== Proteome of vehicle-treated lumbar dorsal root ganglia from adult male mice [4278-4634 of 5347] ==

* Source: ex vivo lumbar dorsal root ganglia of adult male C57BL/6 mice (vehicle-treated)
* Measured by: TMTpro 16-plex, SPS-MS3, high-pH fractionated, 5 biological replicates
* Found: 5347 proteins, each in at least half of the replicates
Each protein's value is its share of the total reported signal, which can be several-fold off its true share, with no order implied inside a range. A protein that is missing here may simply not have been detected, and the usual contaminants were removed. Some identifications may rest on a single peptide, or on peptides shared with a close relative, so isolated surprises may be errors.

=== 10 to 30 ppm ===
symbol,description
Aaas,Aladin
Abca1,Phospholipid-transporting ATPase ABCA1
Abcc9,ATP-binding cassette sub-family C member 9
Abhd5,1-acylglycerol-3-phosphate O-acyltransferase ABHD5
Abi2,Abl interactor 2
Abtb2,Ankyrin repeat and BTB/POZ domain-containing protein 2
Acbd5,Acyl-CoA-binding domain-containing protein 5
Ace2,Angiotensin-converting enzyme 2
Acy1,Aminoacylase-1
Ahsa2,Activator of 90 kDa heat shock protein ATPase homolog 2
Ahsp,Alpha-hemoglobin-stabilizing protein
Aif1l,Allograft inflammatory factor 1-like
Akr1b8,Aldose reductase-related protein 2
Akt2,RAC-beta serine/threonine-protein kinase
Alg11,"GDP-Man:Man(3)GlcNAc(2)-PP-Dol alpha-1,2-mannosyltransferase"
Anapc1,Anaphase-promoting complex subunit 1
Anapc4,Anaphase-promoting complex subunit 4
Ankrd40,Ankyrin repeat domain-containing protein 40
Anln,Anillin
Ap3s2,AP-3 complex subunit sigma-2
Apba2,Amyloid-beta A4 precursor protein-binding family A member 2
Apoc3,Apolipoprotein C-III
Arhgap31,Rho GTPase-activating protein 31
Arhgef18,Rho guanine nucleotide exchange factor 18
Arl6,ADP-ribosylation factor-like protein 6
Arl8a,ADP-ribosylation factor-like protein 8A
Arpc5l,Actin-related protein 2/3 complex subunit 5-like protein
Ash2l,Set1/Ash2 histone methyltransferase complex subunit ASH2
Atg4b,Cysteine protease ATG4B
Atp11a,Phospholipid-transporting ATPase IH
Atp11b,Phospholipid-transporting ATPase IF
Baiap2l1,BAR/IMD domain-containing adapter protein 2-like 1
Bcl2,Apoptosis regulator Bcl-2
Bcl2l2,Bcl-2-like protein 2
Bloc1s2,Biogenesis of lysosome-related organelles complex 1 subunit 2
Bltp1,Bridge-like lipid transfer protein family member 1
Bmpr2,Bone morphogenetic protein receptor type-2
Calcoco1,Calcium-binding and coiled-coil domain-containing protein 1
Camsap1,Calmodulin-regulated spectrin-associated protein 1
Cars2,"Probable cysteine--tRNA ligase, mitochondrial"
Casq2,Calsequestrin-2
Ccdc102a,Coiled-coil domain-containing protein 102A
Ccdc124,Coiled-coil domain-containing protein 124
Cdh11,Cadherin-11
Cdh5,Cadherin-5
Celf4,CUGBP Elav-like family member 4
Cerk,Ceramide kinase
Cetn3,Centrin-3
Cfdp1,Craniofacial development protein 1
Chchd5,Coiled-coil-helix-coiled-coil-helix domain-containing protein 5
Chmp6,Charged multivesicular body protein 6
Chmp7,Charged multivesicular body protein 7
Cldn1,Claudin-1
Clip3,CAP-Gly domain-containing linker protein 3
Cln5,Bis(monoacylglycero)phosphate synthase CLN5
Clpx,"ATP-dependent clpX-like chaperone, mitochondrial"
Cmtr1,Cap-specific mRNA (nucleoside-2'-O-)-methyltransferase 1
Cmya5,Cardiomyopathy-associated protein 5
Cnot11,CCR4-NOT transcription complex subunit 11
Cnot2,CCR4-NOT transcription complex subunit 2
Cnot7,CCR4-NOT transcription complex subunit 7
Cog6,Conserved oligomeric Golgi complex subunit 6
Cope,Coatomer subunit epsilon
Cops7b,COP9 signalosome complex subunit 7b
Coq4,"Ubiquinone biosynthesis protein COQ4 homolog, mitochondrial"
Cox15,Heme A synthase COX15
Cox7a2l,"Cytochrome c oxidase subunit 7A2-like, mitochondrial"
Cpeb3,Cytoplasmic polyadenylation element-binding protein 3
Cpeb4,Cytoplasmic polyadenylation element-binding protein 4
Cpm,Carboxypeptidase M
Cpne1,Copine-1
Cpped1,Serine/threonine-protein phosphatase CPPED1
Creg1,Protein CREG1
Crlf3,Cytokine receptor-like factor 3
Crnkl1,Crooked neck-like protein 1
Ctcf,Transcriptional repressor CTCF
Ctsh,Pro-cathepsin H
Cxcr4,C-X-C chemokine receptor type 4
Cyth1,Cytohesin-1
Ddx47,Probable ATP-dependent RNA helicase DDX47
Dennd10,DENN domain-containing protein 10
Derl1,Derlin-1
Dhrs13,Dehydrogenase/reductase SDR family member 13
Dlg3,Disks large homolog 3
Dner,Delta and Notch-like epidermal growth factor-related receptor
Ear1,Eosinophil cationic protein 1
Ebag9,Receptor-binding cancer antigen expressed on SiSo cells
Ece1,Endothelin-converting enzyme 1
Echdc2,"Enoyl-CoA hydratase domain-containing protein 2, mitochondrial"
Echdc3,"Enoyl-CoA hydratase domain-containing protein 3, mitochondrial"
Efnb2,Ephrin-B2
Eif2b1,Translation initiation factor eIF2B subunit alpha
Elac2,Zinc phosphodiesterase ELAC protein 2
Elavl3,ELAV-like protein 3
Elovl4,Very long chain fatty acid elongase 4
Elovl6,Very long chain fatty acid elongase 6
Emc9,ER membrane protein complex subunit 9
Eml3,Echinoderm microtubule-associated protein-like 3
Enpp3,Ectonucleotide pyrophosphatase/phosphodiesterase family member 3
Erc2,ERC protein 2
Esam,Endothelial cell-selective adhesion molecule
Etfrf1,Electron transfer flavoprotein regulatory factor 1
Fam114a2,Protein FAM114A2
Fgfr1op2,FGFR1 oncogene partner 2 homolog
Fhip1b,FHF complex subunit HOOK-interacting protein 1B
Fhit,Bis(5'-adenosyl)-triphosphatase
Fibp,Acidic fibroblast growth factor intracellular-binding protein
Fut11,GDP-fucose protein O-fucosyltransferase 4
Fyttd1,UAP56-interacting factor
Galnt14,Polypeptide N-acetylgalactosaminyltransferase 14
Gatad2b,Transcriptional repressor p66-beta
Ggt1,Glutathione hydrolase 1 proenzyme
Ggt5,Glutathione hydrolase 5 proenzyme
Gjb2,Gap junction beta-2 protein
Glmp,Glycosylated lysosomal membrane protein
Glrx,Glutaredoxin-1
Gmppb,Mannose-1-phosphate guanylyltransferase catalytic subunit beta
Gmpr2,GMP reductase 2
Gnb5,Guanine nucleotide-binding protein subunit beta-5
Gnptg,N-acetylglucosamine-1-phosphotransferase subunit gamma
Gpx8,Probable glutathione peroxidase 8
Gtpbp1,GTP-binding protein 1
Gtpbp4,GTP-binding protein 4
Heatr5a,HEAT repeat-containing protein 5A
Hecw2,E3 ubiquitin-protein ligase HECW2
Hif1an,Hypoxia-inducible factor 1-alpha inhibitor
Hmga1,High mobility group protein HMG-I/HMG-Y
Hmga2,High mobility group protein HMGI-C
Homer3,Homer protein homolog 3
Hpca,Neuron-specific calcium-binding protein hippocalcin
Hrg,Histidine-rich glycoprotein
Hs1bp3,HCLS1-binding protein 3
Ica1,Islet cell autoantigen 1
Igfbp7,Insulin-like growth factor-binding protein 7
Ighmbp2,DNA-binding protein SMUBP-2
Iigp1,Interferon-inducible GTPase 1
Inpp5f,Phosphatidylinositide phosphatase SAC2
Insr,Insulin receptor
Ints6,Integrator complex subunit 6
Ipo11,Importin-11
Itfg1,T-cell immunomodulatory protein
Itga5,Integrin alpha-5
Itih4,"Inter alpha-trypsin inhibitor, heavy chain 4"
Jcad,Junctional cadherin 5-associated protein
Jph1,Junctophilin-1
Jtb,Protein JTB
Kcna6,Potassium voltage-gated channel subfamily A member 6
Kcnd1,A-type voltage-gated potassium channel KCND1
Kcnip4,Kv channel-interacting protein 4
Kct2,Keratinocyte-associated transmembrane protein 2
Klhdc4,Kelch domain-containing protein 4
L2hgdh,"L-2-hydroxyglutarate dehydrogenase, mitochondrial"
Ldb1,LIM domain-binding protein 1
Leprotl1,Leptin receptor overlapping transcript-like 1
Lmbrd2,G-protein coupled receptor-associated protein LMBRD2
Lrrtm1,Leucine-rich repeat transmembrane neuronal protein 1
Lsm8,U6 snRNA-associated Sm-like protein LSm8
Ly6c1,Lymphocyte antigen 6C1
Magee1,Melanoma-associated antigen E1
Map2k7,Dual specificity mitogen-activated protein kinase kinase 7
Mark2,Serine/threonine-protein kinase MARK2
Miga1,Mitoguardin 1
Minpp1,Multiple inositol polyphosphate phosphatase 1
Mkln1,Muskelin
Mlc1,Membrane protein MLC1
Mmp2,72 kDa type IV collagenase
Mpzl2,Myelin protein zero-like protein 2
Mrpl20,Large ribosomal subunit protein bL20m
Mrpl24,Large ribosomal subunit protein uL24m
Mrps17,Small ribosomal subunit protein uS17m
Mrps18b,Small ribosomal subunit protein mS40
Mrps21,Small ribosomal subunit protein bS21m
Msr1,Macrophage scavenger receptor types I and II
Msto1,Protein misato homolog 1
Mtatp8,ATP synthase F(0) complex subunit 8
Mtcl1,Microtubule cross-linking factor 1
Mtfp1,Mitochondrial fission process protein 1
Mtg1,Mitochondrial ribosome-associated GTPase 1
Mtmr10,Myotubularin-related protein 10
Mtmr3,"Phosphatidylinositol-3,5-bisphosphate 3-phosphatase MTMR3"
Mtnd1,NADH-ubiquinone oxidoreductase chain 1
Mturn,Maturin
Mxra8,Matrix remodeling-associated protein 8
Myo7a,Unconventional myosin-VIIa
Myo9a,Unconventional myosin-IXa
Naa30,N-alpha-acetyltransferase 30
Nbr1,Next to BRCA1 gene 1 protein
Ndufaf5,"Arginine-hydroxylase NDUFAF5, mitochondrial"
Nelfa,Negative elongation factor A
Nolc1,Nucleolar and coiled-body phosphoprotein 1
Nqo1,NAD(P)H dehydrogenase [quinone] 1
Ntpcr,Cancer-related nucleoside-triphosphatase homolog
Ntrk3,NT-3 growth factor receptor
Nudt16l1,Tudor-interacting repair regulator protein
Nup210,Nuclear pore membrane glycoprotein 210
Olfm1,Noelin
Opa3,Optic atrophy 3 protein homolog
Ostc,Oligosaccharyltransferase complex subunit OSTC
Ostm1,Osteopetrosis-associated transmembrane protein 1
Oxnad1,Oxidoreductase NAD-binding domain-containing protein 1
P0C913,Overexpressed in colon carcinoma 1 protein homolog
P2rx3,P2X purinoceptor 3
Paf1,RNA polymerase II-associated factor 1 homolog
Papln,Papilin
Papola,Poly(A) polymerase alpha
Parvb,Beta-parvin
Pcsk2,Neuroendocrine convertase 2
Pcyt1b,Choline-phosphate cytidylyltransferase B
Pdcl,Phosducin-like protein
Pde5a,"cGMP-specific 3',5'-cyclic phosphodiesterase"
Pecr,Peroxisomal trans-2-enoyl-CoA reductase
Pelo,Protein pelota homolog
Pelp1,"Proline-, glutamic acid- and leucine-rich protein 1"
Penk,Proenkephalin-A
Pex13,Peroxisomal membrane protein PEX13
Pigb,"GPI alpha-1,2-mannosyltransferase 3"
Pigu,GPI-anchor transamidase component PIGU
Pik3c2a,Phosphatidylinositol 4-phosphate 3-kinase C2 domain-containing subunit alpha
Pja1,E3 ubiquitin-protein ligase Praja-1
Plcd4,"1-phosphatidylinositol 4,5-bisphosphate phosphodiesterase delta-4"
Plekhm2,Pleckstrin homology domain-containing family M member 2
Plin1,Perilipin-1
Plin4,Perilipin-4
Plxnc1,Plexin-C1
Pogz,Pogo transposable element with ZNF domain
Polr2b,DNA-directed RNA polymerase II subunit RPB2
Polr2c,DNA-directed RNA polymerase II subunit RPB3
Polr2l,"DNA-directed RNA polymerases I, II, and III subunit RPABC5"
Pomgnt1,"Protein O-linked-mannose beta-1,2-N-acetylglucosaminyltransferase 1"
Ppm1f,Protein phosphatase 1F
Ppp1ca,Serine/threonine-protein phosphatase PP1-alpha catalytic subunit
Ppp1cc,Serine/threonine-protein phosphatase PP1-gamma catalytic subunit
Prg4,Proteoglycan 4
Prmt8,Protein arginine N-methyltransferase 8
Prpf38a,Pre-mRNA-splicing factor 38A
Prps2,Ribose-phosphate pyrophosphokinase 2
Psme3ip1,PSME3-interacting protein
Ptbp1,Polypyrimidine tract-binding protein 1
Ptn,Pleiotrophin
Ptprs,Receptor-type tyrosine-protein phosphatase S
Ptprz1,Receptor-type tyrosine-protein phosphatase zeta
Pxk,PX domain-containing protein kinase-like protein
Rab11fip5,Rab11 family-interacting protein 5
Rab31,Ras-related protein Rab-31
Rabif,Guanine nucleotide exchange factor MSS4
Rabl6,Rab-like protein 6
Rad50,DNA repair protein RAD50
Rassf2,Ras association domain-containing protein 2
Rbm17,Splicing factor 45
Rbm22,Pre-mRNA-splicing factor RBM22
Rcsd1,CapZ-interacting protein
Rfk,Riboflavin kinase
Rgs17,Regulator of G-protein signaling 17
Rhbdf1,Inactive rhomboid protein 1
Ring1,E3 ubiquitin-protein ligase RING1
Rpp40,Ribonuclease P protein subunit p40
Rps26,Small ribosomal subunit protein eS26
S100a8,Protein S100-A8
Scd2,Stearoyl-CoA desaturase 2
Sco1,"Protein SCO1 homolog, mitochondrial"
Sco2,"Protein SCO2 homolog, mitochondrial"
Sdc4,Syndecan-4
Sdcbp,Syntenin-1
Sdhaf2,"Succinate dehydrogenase assembly factor 2, mitochondrial"
Sdhaf4,"Succinate dehydrogenase assembly factor 4, mitochondrial"
Sdr39u1,Epimerase family protein SDR39U1
Sec11a,Signal peptidase complex catalytic subunit SEC11A
Sec11c,Signal peptidase complex catalytic subunit SEC11C
Septin10,Septin-10
Serac1,Protein SERAC1
Sgcg,Gamma-sarcoglycan
Shfl,Shiftless antiviral inhibitor of ribosomal frameshifting protein homolog
Sike1,Suppressor of IKBKE 1
Slc10a4,Sodium/bile acid cotransporter 4
Slc17a6,Vesicular glutamate transporter 2
Slc19a1,Reduced folate transporter
Slc35c1,GDP-fucose transporter 1
Slc35f1,Solute carrier family 35 member F1
Slc35f6,Solute carrier family 35 member F6
Slc38a3,Sodium-coupled neutral amino acid transporter 3
Slc6a2,Sodium-dependent noradrenaline transporter
Slirp,"SRA stem-loop-interacting RNA-binding protein, mitochondrial"
Smap,Small acidic protein
Smarcd2,SWI/SNF-related matrix-associated actin-dependent regulator of chromatin subfamily D member 2
Smg8,Nonsense-mediated mRNA decay factor SMG8
Snrpc,U1 small nuclear ribonucleoprotein C
Snx30,Sorting nexin-30
Sox10,Transcription factor SOX-10
Spcs1,Signal peptidase complex subunit 1
Spg21,Maspardin
Srsf9,Serine/arginine-rich splicing factor 9
Stag2,Cohesin subunit SA-2
Stard10,START domain-containing protein 10
Sting1,Stimulator of interferon genes protein
Stom,Stomatin
Stra6,Receptor for retinol uptake STRA6
Strbp,Spermatid perinuclear RNA-binding protein
Sync,Syncoilin
Syngr3,Synaptogyrin-3
Sys1,Protein SYS1 homolog
Taok2,Serine/threonine-protein kinase TAO2
Tap1,Antigen peptide transporter 1
Tax1bp1,Tax1-binding protein 1 homolog
Tbc1d15,TBC1 domain family member 15
Tbc1d23,TBC1 domain family member 23
Tdrd1,Tudor domain-containing protein 1
Tex10,Testis-expressed protein 10
Thbs2,Thrombospondin-2
Thbs4,Thrombospondin-4
Thoc5,THO complex subunit 5 homolog
Thyn1,Thymocyte nuclear protein 1
Timm21,Mitochondrial import inner membrane translocase subunit Tim21
Tkfc,Triokinase/FMN cyclase
Tmed1,Transmembrane emp24 domain-containing protein 1
Tmem119,Transmembrane protein 119
Tmem160,Transmembrane protein 160
Tmem229a,Transmembrane protein 229A
Tmem59,Transmembrane protein 59
Tmem63b,Mechanosensitive cation channel TMEM63B
Tom1,Target of Myb1 membrane trafficking protein
Top1,DNA topoisomerase 1
Tp53bp2,Apoptosis-stimulating of p53 protein 2
Tpcn1,Two pore calcium channel protein 1
Traf3,TNF receptor-associated factor 3
Trim33,E3 ubiquitin-protein ligase TRIM33
Triobp,TRIO and F-actin-binding protein
Trmt112,Multifunctional methyltransferase subunit TRM112-like protein
Trmt1l,tRNA (guanine(27)-N(2))-dimethyltransferase
Trmt6,tRNA (adenine(58)-N(1))-methyltransferase non-catalytic subunit TRM6
Tspan2,Tetraspanin-2
Ttc38,Tetratricopeptide repeat protein 38
Ttll7,Tubulin polyglutamylase TTLL7
Ube2d2,Ubiquitin-conjugating enzyme E2 D2
Ube2h,Ubiquitin-conjugating enzyme E2 H
Ubp1,Upstream-binding protein 1
Urm1,Ubiquitin-related modifier 1
Usp46,Ubiquitin carboxyl-terminal hydrolase 46
Vcan,Versican core protein
Vps25,Vacuolar protein-sorting-associated protein 25
Vti1a,Vesicle transport through interaction with t-SNAREs homolog 1A
Washc3,WASH complex subunit 3
Wdr41,WD repeat-containing protein 41
Wls,Protein wntless homolog
Wwox,WW domain-containing oxidoreductase
Yars2,"Tyrosine--tRNA ligase, mitochondrial"
Yif1b,Protein YIF1B
Yjefn3,YjeF N-terminal domain-containing protein 3
Ythdf2,YTH domain-containing family protein 2
Zc3h11a,Zinc finger CCCH domain-containing protein 11A
Zc3h18,Zinc finger CCCH domain-containing protein 18
Zcchc8,Zinc finger CCHC domain-containing protein 8
Zfyve1,Zinc finger FYVE domain-containing protein 1
Zfyve19,Abscission/NoCut checkpoint regulator
Znf326,DBIRD complex subunit ZNF326
Znf598,E3 ubiquitin-protein ligase ZNF598
Znf706,Zinc finger protein 706
Zswim8,Zinc finger SWIM domain-containing protein 8